# Anionic lipids and fatty acids detected in wild-type human HEK293 cells by targeted negative-mode LC-MS/MS

Whole wild-type HEK293 cells were extracted and measured with a targeted reversed-phase LC-MS/MS panel in negative ion mode. The panel covers acidic phospholipids (PI, PS, PG, PA), ether-linked and plasmalogen PE, cardiolipins, free fatty acids, gangliosides, sulfatides and the lysosomal lipid bis(monoacylglycero)phosphate (BMP). BMP is concentrated in late endosomes and lysosomes, where it supports the breakdown of glycosphingolipids.

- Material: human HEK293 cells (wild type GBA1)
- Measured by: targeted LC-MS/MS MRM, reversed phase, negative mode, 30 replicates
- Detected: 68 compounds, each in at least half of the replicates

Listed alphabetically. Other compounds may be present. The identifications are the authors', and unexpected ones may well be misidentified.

{"Compound": "Arachidonic acid", "Detected in": "30/30"}
{"Compound": "BMP 16:0_18:1", "Detected in": "30/30"}
{"Compound": "BMP 16:0_20:4", "Detected in": "30/30"}
{"Compound": "BMP 16:1_16:1", "Detected in": "30/30"}
{"Compound": "BMP 18:0_20:4", "Detected in": "30/30"}
{"Compound": "BMP 18:1_18:1", "Detected in": "30/30"}
{"Compound": "BMP 22:6_22:6", "Detected in": "27/30"}
{"Compound": "Cholesterol sulfate", "Detected in": "30/30"}
{"Compound": "CL 72:6", "Detected in": "30/30"}
{"Compound": "CL 72:7", "Detected in": "30/30"}
{"Compound": "CL 72:8", "Detected in": "30/30"}
{"Compound": "CL 72:8;O2", "Detected in": "30/30"}
{"Compound": "CL 74:9", "Detected in": "30/30"}
{"Compound": "DHA", "Detected in": "30/30"}
{"Compound": "GD1 d36:1", "Detected in": "28/30"}
{"Compound": "GD3 d34:1", "Detected in": "28/30"}
{"Compound": "Hemi-BMP 18:1_18:1_16:0", "Detected in": "30/30"}
{"Compound": "Hemi-BMP 18:1_18:1_18:1", "Detected in": "28/30"}
{"Compound": "LPE 16:0", "Detected in": "30/30"}
{"Compound": "LPE 18:0", "Detected in": "30/30"}
{"Compound": "LPG 16:0", "Detected in": "30/30"}
{"Compound": "LPG 18:0", "Detected in": "30/30"}
{"Compound": "LPG 18:1", "Detected in": "30/30"}
{"Compound": "LPI 16:0", "Detected in": "30/30"}
{"Compound": "LPI 18:0", "Detected in": "30/30"}
{"Compound": "Oleic acid", "Detected in": "30/30"}
{"Compound": "PA 16:0_18:1", "Detected in": "30/30"}
{"Compound": "PA 18:0_20:4", "Detected in": "15/30"}
{"Compound": "Palmitic acid", "Detected in": "30/30"}
{"Compound": "Palmitoleic acid", "Detected in": "30/30"}
{"Compound": "PE O-16:0/20:4", "Detected in": "30/30"}
{"Compound": "PE O-16:0/22:6", "Detected in": "30/30"}
{"Compound": "PE O-18:0/20:4", "Detected in": "30/30"}
{"Compound": "PE O-18:0/22:6", "Detected in": "30/30"}
{"Compound": "PE P-16:0/20:4", "Detected in": "30/30"}
{"Compound": "PE P-16:0/20:5", "Detected in": "30/30"}
{"Compound": "PE P-16:0/22:4", "Detected in": "30/30"}
{"Compound": "PE P-16:0/22:6", "Detected in": "30/30"}
{"Compound": "PE P-18:0/18:1", "Detected in": "30/30"}
{"Compound": "PE P-18:0/18:2", "Detected in": "30/30"}
{"Compound": "PE P-18:0/20:4", "Detected in": "30/30"}
{"Compound": "PE P-18:0/20:5", "Detected in": "30/30"}
{"Compound": "PE P-18:0/22:6", "Detected in": "30/30"}
{"Compound": "PE P-18:1/20:4", "Detected in": "30/30"}
{"Compound": "PE P-18:1/22:6", "Detected in": "30/30"}
{"Compound": "PG 16:0_18:1", "Detected in": "30/30"}
{"Compound": "PG 18:0_18:1", "Detected in": "30/30"}
{"Compound": "PG 18:0_20:4", "Detected in": "15/30"}
{"Compound": "PG 18:1_18:1", "Detected in": "30/30"}
{"Compound": "PI 16:0_18:1", "Detected in": "30/30"}
{"Compound": "PI 16:0_20:4", "Detected in": "30/30"}
{"Compound": "PI 16:0_22:6", "Detected in": "30/30"}
{"Compound": "PI 18:0_18:1", "Detected in": "30/30"}
{"Compound": "PI 18:0_20:4", "Detected in": "30/30"}
{"Compound": "PI 18:0_22:6", "Detected in": "30/30"}
{"Compound": "PI 18:1_18:1", "Detected in": "30/30"}
{"Compound": "PI 20:4_20:4", "Detected in": "15/30"}
{"Compound": "PS 16:0_18:1", "Detected in": "30/30"}
{"Compound": "PS 16:0_20:4", "Detected in": "30/30"}
{"Compound": "PS 16:0_22:6", "Detected in": "30/30"}
{"Compound": "PS 18:0_18:1", "Detected in": "30/30"}
{"Compound": "PS 18:0_20:4", "Detected in": "30/30"}
{"Compound": "PS 18:0_22:6", "Detected in": "30/30"}
{"Compound": "PS 18:1_18:1", "Detected in": "30/30"}
{"Compound": "SHexCer 18:1;O2/18:0", "Detected in": "30/30"}
{"Compound": "SHexCer 18:1;O2/24:0", "Detected in": "15/30"}
{"Compound": "SHexCer 18:1;O2/24:1", "Detected in": "30/30"}
{"Compound": "SHexCer 18:1;O2/24:1;O", "Detected in": "15/30"}

Several BMP and hemi-BMP species were detected, together with cardiolipins that mark mitochondria. Plasmalogen PE species are well represented, many of them carrying arachidonate or docosahexaenoate.